## Equus caballus Tenascin N (TNN)

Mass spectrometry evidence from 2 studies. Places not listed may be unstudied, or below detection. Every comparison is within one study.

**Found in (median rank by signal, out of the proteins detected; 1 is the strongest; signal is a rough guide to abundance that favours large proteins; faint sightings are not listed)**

deep digital flexor tendon	rank 1000 of 3900 (1 study)
superficial digital flexor tendon	rank 1600 of 4600 (1 study)
articular cartilage	rank 1700 of 3000 (1 study)

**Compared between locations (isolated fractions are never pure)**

Equus caballus | deep digital flexor tendon vs common digital extensor tendon | 13x higher (n=19)
Equus caballus | superficial digital flexor tendon vs common digital extensor tendon | 8.8x higher (n=19)